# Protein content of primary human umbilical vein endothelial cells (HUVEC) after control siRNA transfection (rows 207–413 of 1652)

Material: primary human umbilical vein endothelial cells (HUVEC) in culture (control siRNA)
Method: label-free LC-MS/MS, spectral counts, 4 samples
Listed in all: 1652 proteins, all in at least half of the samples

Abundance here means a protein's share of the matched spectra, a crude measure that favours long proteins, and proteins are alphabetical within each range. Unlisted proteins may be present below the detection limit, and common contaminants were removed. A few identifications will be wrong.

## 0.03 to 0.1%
ACADVL – Very long-chain specific acyl-CoA dehydrogenase, mitochondrial
ACSL3 – Fatty acid CoA ligase Acsl3
ACTR3 – Actin-related protein 3
AGPS – Alkyldihydroxyacetonephosphate synthase, peroxisomal
AHCY – Adenosylhomocysteinase
AK1 – Adenylate kinase isoenzyme 1
ALDH18A1 – Delta-1-pyrroline-5-carboxylate synthase
ALDH2 – Aldehyde dehydrogenase, mitochondrial
ANXA3 – Annexin A3
APMAP – Adipocyte plasma membrane-associated protein
ARHGDIA – Rho GDP-dissociation inhibitor 1
ARHGDIB – Rho GDP-dissociation inhibitor 2
ARPC1B – Actin-related protein 2/3 complex subunit 1B
ARPC2 – Actin-related protein 2/3 complex subunit 2
ATAD3A – ATPase family AAA domain-containing protein 3A
ATIC – Bifunctional purine biosynthesis protein ATIC
ATP6V1A – V-type proton ATPase catalytic subunit A
C1QBP – Complement component 1 Q subcomponent-binding protein, mitochondrial
CAND1 – Cullin-associated NEDD8-dissociated protein 1
CAPN1 – Calpain-1 catalytic subunit
CAPN2 – Calpain-2 catalytic subunit
CAPZB – F-actin-capping protein subunit beta
CAVIN2 – Caveolae-associated protein 2
CCT4 – T-complex protein 1 subunit delta
CCT5 – T-complex protein 1 subunit epsilon
CCT6A – T-complex protein 1 subunit zeta
CFL1 – Cofilin-1
CLIC1 – Chloride intracellular channel protein 1
CLIC4 – Chloride intracellular channel protein 4
COPA – Coatomer subunit alpha
COPB1 – Coatomer subunit beta
COPB2 – Coatomer subunit beta'
CPT1A – Carnitine O-palmitoyltransferase 1, liver isoform
CS – Citrate synthase, mitochondrial
CTNNB1 – Catenin beta-1
CTNND1 – Catenin delta-1
CTSB – Cathepsin B
CTSD – Cathepsin D
CTTN – Src substrate cortactin
CYCS – Cytochrome c
DARS1 – Aspartate--tRNA ligase, cytoplasmic
DBNL – Drebrin-like protein
DCTN1 – Dynactin subunit 1
DCTN2 – Dynactin subunit 2
DDOST – Dolichyl-diphosphooligosaccharide--protein glycosyltransferase 48 kDa subunit
DDX1 – ATP-dependent RNA helicase DDX1
DDX39B – Spliceosome RNA helicase DDX39B
DDX6 – Probable ATP-dependent RNA helicase DDX6
DLST – Dihydrolipoyllysine-residue succinyltransferase component of 2-oxoglutarate dehydrogenase complex, mitochondrial
DNM2 – Dynamin-2
DYNC1I2 – Cytoplasmic dynein 1 intermediate chain 2
DYNC1LI2 – Cytoplasmic dynein 1 light intermediate chain 2
EEF1D – Elongation factor 1-delta
EFTUD2 – 116 kDa U5 small nuclear ribonucleoprotein component
EHD1 – EH domain-containing protein 1
EHD2 – EH domain-containing protein 2
EIF2S1 – Eukaryotic translation initiation factor 2 subunit 1
EIF3B – Eukaryotic translation initiation factor 3 subunit B
EMC1 – ER membrane protein complex subunit 1
EMD – Emerin
EPB41L3 – Band 4.1-like protein 3
EPHA2 – Ephrin type-A receptor 2
EPRS1 – Bifunctional glutamate/proline--tRNA ligase
ERP29 – Endoplasmic reticulum resident protein 29
FBL – rRNA 2'-O-methyltransferase fibrillarin
FH – Fumarate hydratase, mitochondrial
FKBP4 – Peptidyl-prolyl cis-trans isomerase FKBP4
FSCN1 – Fascin
G3BP1 – Ras GTPase-activating protein-binding protein 1
GARS1 – Glycine--tRNA ligase
GCN1 – Stalled ribosome sensor GCN1
GLB1 – Beta-galactosidase
GLS – Glutaminase kidney isoform, mitochondrial
GNS – N-acetylglucosamine-6-sulfatase
GOT2 – Aspartate aminotransferase, mitochondrial
GSTK1 – Glutathione S-transferase kappa 1
GSTO1 – Glutathione S-transferase omega-1
HADHB – Trifunctional enzyme subunit beta, mitochondrial
HMOX2 – Heme oxygenase 2
HNRNPAB – Heterogeneous nuclear ribonucleoprotein A/B
HNRNPR – Heterogeneous nuclear ribonucleoprotein R
HNRNPU – Heterogeneous nuclear ribonucleoprotein U
HSD17B10 – 3-hydroxyacyl-CoA dehydrogenase type-2
HSPE1 – 10 kDa heat shock protein, mitochondrial
HSPG2 – Basement membrane-specific heparan sulfate proteoglycan core protein
HSPH1 – Heat shock protein 105 kDa
IARS1 – Isoleucine--tRNA ligase, cytoplasmic
ICAM1 – Intercellular adhesion molecule 1
IDH2 – Isocitrate dehydrogenase [NADP], mitochondrial
IGF2BP3 – Insulin-like growth factor 2 mRNA-binding protein 3
IMMT – MICOS complex subunit MIC60
ITGAV – Integrin alpha-V
ITPR3 – Inositol 1,4,5-trisphosphate-gated calcium channel ITPR3
KARS1 – Lysine--tRNA ligase
KCTD12 – BTB/POZ domain-containing protein KCTD12
KHSRP – Far upstream element-binding protein 2
KIF5B – Kinesin-1 heavy chain
KRT18 – Keratin, type I cytoskeletal 18
LARS1 – Leucine--tRNA ligase, cytoplasmic
LETM1 – Mitochondrial proton/calcium exchanger protein
LMNB1 – Lamin-B1
MACROH2A1 – Core histone macro-H2A.1
MARCKSL1 – MARCKS-related protein
MARS1 – Methionine--tRNA ligase, cytoplasmic
MATR3 – Matrin-3
MLEC – Malectin
MOGS – Mannosyl-oligosaccharide glucosidase
MYBBP1A – Myb-binding protein 1A
MYL12A – Myosin regulatory light chain 12A
NARS1 – Asparagine--tRNA ligase, cytoplasmic
NCEH1 – Neutral cholesterol ester hydrolase 1
NDUFS1 – NADH-ubiquinone oxidoreductase 75 kDa subunit, mitochondrial
NONO – Non-POU domain-containing octamer-binding protein
NOP56 – Nucleolar protein 56
NPEPPS – Puromycin-sensitive aminopeptidase
NSFL1C – NSFL1 cofactor p47
OGDH – 2-oxoglutarate dehydrogenase complex component E1
OTUB1 – Ubiquitin thioesterase OTUB1
PA2G4 – Proliferation-associated protein 2G4
PABPC1 – Polyadenylate-binding protein 1
PAICS – Bifunctional phosphoribosylaminoimidazole carboxylase/phosphoribosylaminoimidazole succinocarboxamide synthetase
PALM2AKAP2 – PALM2-AKAP2 fusion protein
PARK7 – Parkinson disease protein 7
PCBP2 – Poly(rC)-binding protein 2
PDCD6IP – Programmed cell death 6-interacting protein
PDHB – Pyruvate dehydrogenase E1 component subunit beta, mitochondrial
PGAM1 – Phosphoglycerate mutase 1
PGD – 6-phosphogluconate dehydrogenase, decarboxylating
PHB1 – Prohibitin 1
PITRM1 – Presequence protease, mitochondrial
PRDX5 – Peroxiredoxin-5, mitochondrial
PRPF8 – Pre-mRNA-processing-splicing factor 8
PRXL2A – Peroxiredoxin-like 2A
PSMA5 – Proteasome subunit alpha type-5
PSMB4 – Proteasome subunit beta type-4
PSMC2 – 26S proteasome regulatory subunit 7
PSMD1 – 26S proteasome non-ATPase regulatory subunit 1
PSMD11 – 26S proteasome non-ATPase regulatory subunit 11
PSMD12 – 26S proteasome non-ATPase regulatory subunit 12
PSMD2 – 26S proteasome non-ATPase regulatory subunit 2
PSMD3 – 26S proteasome non-ATPase regulatory subunit 3
PTPN1 – Tyrosine-protein phosphatase non-receptor type 1
PXDN – Peroxidasin homolog
QARS1 – Glutamine--tRNA ligase
RAB11A – Ras-related protein Rab-11A
RAB1A – Ras-related protein Rab-1A
RAB5C – Ras-related protein Rab-5C
RACK1 – Small ribosomal subunit protein RACK1
RALA – Ras-related protein Ral-A
RAP1B – Ras-related protein Rap-1b
RARS1 – Arginine--tRNA ligase, cytoplasmic
RPL4 – Large ribosomal subunit protein uL4
RPL5 – Large ribosomal subunit protein uL18
RPL7A – Large ribosomal subunit protein eL8
RPL9 – Large ribosomal subunit protein uL6
RPLP2 – Large ribosomal subunit protein P2
RPS10 – Small ribosomal subunit protein eS10
RPS13 – Small ribosomal subunit protein uS15
RPS14 – Small ribosomal subunit protein uS11
RPS15A – Small ribosomal subunit protein uS8
RPS16 – Small ribosomal subunit protein uS9
RPS17 – Small ribosomal subunit protein eS17
RPS19 – Small ribosomal subunit protein eS19
RPS2 – Small ribosomal subunit protein uS5
RPS24 – Small ribosomal subunit protein eS24
RPS3A – Small ribosomal subunit protein eS1
RPS8 – Small ribosomal subunit protein eS8
RTCB – RNA-splicing ligase RtcB homolog
RUVBL2 – RuvB-like 2
SARS1 – Serine--tRNA ligase, cytoplasmic
SEC22B – Vesicle-trafficking protein SEC22b
SEC61B – Protein transport protein Sec61 subunit beta
SEPTIN11 – Septin-11
SEPTIN2 – Septin-2
SF3B1 – Splicing factor 3B subunit 1
SF3B3 – Splicing factor 3B subunit 3
SFXN3 – Sideroflexin-3
SLC25A11 – Mitochondrial 2-oxoglutarate/malate carrier protein
SLC25A3 – Solute carrier family 25 member 3
SLC3A2 – Amino acid transporter heavy chain SLC3A2
SNAP23 – Synaptosomal-associated protein 23
SRSF2 – Serine/arginine-rich splicing factor 2
SSB – Lupus La protein
STIP1 – Stress-induced-phosphoprotein 1
STOM – Stomatin
STOML2 – Stomatin-like protein 2, mitochondrial
SVIL – Supervillin
SYNCRIP – Heterogeneous nuclear ribonucleoprotein Q
TALDO1 – Transaldolase
TJP2 – Tight junction protein 2
TKT – Transketolase
TMEM43 – Transmembrane protein 43
TPD52L2 – Tumor protein D54
TPP1 – Tripeptidyl-peptidase 1
TPR – Nucleoprotein TPR
TUBB4B – Tubulin beta-4B chain
TXNRD1 – Thioredoxin reductase 1, cytoplasmic
U2AF2 – Splicing factor U2AF 65 kDa subunit
UBQLN1 – Ubiquilin-1
UCHL1 – Ubiquitin carboxyl-terminal hydrolase isozyme L1
UGGT1 – UDP-glucose:glycoprotein glucosyltransferase 1
UQCRC2 – Cytochrome b-c1 complex subunit 2, mitochondrial
VARS1 – Valine--tRNA ligase
VDAC3 – Non-selective voltage-gated ion channel VDAC3
WARS1 – Tryptophan--tRNA ligase, cytoplasmic
WASHC2A – WASH complex subunit 2A
YBX3 – Y-box-binding protein 3